## SusD homolog (BT_1553), Bacteroides thetaiotaomicron

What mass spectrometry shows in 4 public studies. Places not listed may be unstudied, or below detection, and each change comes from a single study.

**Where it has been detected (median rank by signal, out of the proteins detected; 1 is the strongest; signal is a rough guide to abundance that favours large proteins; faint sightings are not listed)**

- cultured cells [no. 1200 of 2000 (2 studies)]

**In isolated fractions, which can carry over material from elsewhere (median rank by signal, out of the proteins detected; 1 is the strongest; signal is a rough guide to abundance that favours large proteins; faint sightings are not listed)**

- cultured cells, outer membrane vesicles [no. 94 of 760 (1 study)]
- cultured cells, membranes [no. 200 of 3200 (1 study)]

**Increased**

- glucose-6-phosphate dehydrogenase (BT1221) deletion vs wild type [outer membrane vesicles from cultures of Bacteroides thetaiotaomicron VPI-5482]: 2× (n=5)
- ppGpp0 in rokA deletion vs rokA deletion alone [whole cells of Bacteroides thetaiotaomicron VPI-5482]: 1.9× (n=5)

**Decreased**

- BT1221 (G6PDH) deletion vs wild type [whole cells of Bacteroides thetaiotaomicron VPI-5482]: 17× (n=6)
- rokA (glucokinase) deletion vs wild type [whole cells of Bacteroides thetaiotaomicron VPI-5482]: 7.1× (n=5)
- rokA deletion in ppGpp0 background vs ppGpp0 alone [whole cells of Bacteroides thetaiotaomicron VPI-5482]: 3.6× (n=6)